**H2az2 (Histone H2A.V), Mus musculus [Q3THW5]**

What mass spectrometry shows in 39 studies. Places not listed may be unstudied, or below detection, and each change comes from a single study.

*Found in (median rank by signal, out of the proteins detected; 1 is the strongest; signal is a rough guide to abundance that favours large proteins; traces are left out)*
* astrocytes [rank 4 of 5500 (1 study)]
* lineage-negative bone marrow cells [rank 64 of 4000 (1 study)]
* tendon [rank 59 of 2300 (1 study)]
* cortical GFP-negative cells [rank 150 of 3900 (2 studies, 110 to 190)]
* Th17 cells [rank 220 of 4600 (2 studies, 160 to 280)]
* CLU177 cells [rank 300 of 4100 (1 study)]
* NIH-3T3 cells [rank 340 of 4300 (3 studies, 190 to 2900)]
* anterior presomitic mesoderm [rank 450 of 7500 (1 study)]
* ovary [rank 400 of 5900 (1 study)]
* posterior presomitic mesoderm [rank 490 of 7400 (1 study)]
* somites [rank 510 of 7500 (1 study)]
* prostate [rank 350 of 3100 (2 studies, 250 to 460)]
* immortalized macrophages [rank 480 of 4900 (1 study)]
* kidney (Mus musculus with Mouse kidney parvovirus) [rank 420 of 2100 (1 study)]
* sublingual gland [rank 660 of 3900 (1 study)]
* hippocampal graft (Homo sapiens with Mus musculus) [rank 960 of 7600 (1 study)]
* B16-F10 cells [rank 1200 of 7400 (1 study)]
* submandibular gland [rank 950 of 3900 (1 study)]
* olfactory bulb [rank 930 of 2800 (1 study)]
* lens fiber cells [rank 880 of 2400 (1 study)]
* frontal cortex [rank 1200 of 4200 (1 study)]
* embryo head [rank 2000 of 7400 (1 study)]
* granulosa cells [rank 1400 of 3200 (1 study)]
* B cells [rank 3000 of 7500 (1 study)]
* thalamus [rank 3500 of 8800 (1 study)]
* ML-1 cells [rank 3200 of 7000 (1 study)]

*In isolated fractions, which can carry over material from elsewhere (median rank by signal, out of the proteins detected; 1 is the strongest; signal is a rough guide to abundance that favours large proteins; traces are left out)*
* retina outer nuclear layer, outer nuclear layer [rank 64 of 3200 (1 study)]
* pancreas, extracellular matrix-enriched fraction [rank 160 of 1200 (1 study)]
* cerebellum, synaptic membranes [rank 340 of 3000 (1 study)]
* brown adipose tissue, mitochondria [rank 280 of 1500 (1 study)]
* retina photoreceptor segments, photoreceptor segments [rank 430 of 3000 (1 study)]
* pancreas, soluble fraction [rank 830 of 4000 (1 study)]
* lung, extracellular vesicles [rank 900 of 3600 (1 study)]

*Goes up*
* DSS colitis day 80 vs healthy [decellularized extracellular matrix of colon from mice]: 2.3x (n=5)
* high-fat diet vs regular chow diet, 6 months [liver of Ldlr-deficient mice]: 2.9x (n=6)

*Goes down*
* SEKI melanoma xenograft cachexia vs tumour-free controls, males [liver of BALB/c nude mice]: 1.3x (n=2)
* 24 h activation with anti-CD3/CD28 vs resting, young mice [naive CD4+ T cells purified from spleens of mice]: 1.8x (n=3)
* valinomycin vs vehicle [mouse NIH-3T3 fibroblasts]: 1.7x (n=3)
* beta-cell Atg7 knockout vs littermate control [islets of Langerhans from young adult mice]: 1.4x (n=3)

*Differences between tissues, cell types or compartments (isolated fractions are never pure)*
* cerebellum vs hippocampus, males [Mus musculus synaptic membranes]: 4.9x higher (n=4)
* GFP-positive interneurons vs GFP-negative cells, both from sham mice [Mus musculus]: 1.7x higher (n=6)
* outer nuclear layer vs photoreceptor segments, in control mice [Mus musculus]: 7.2x higher (n=6)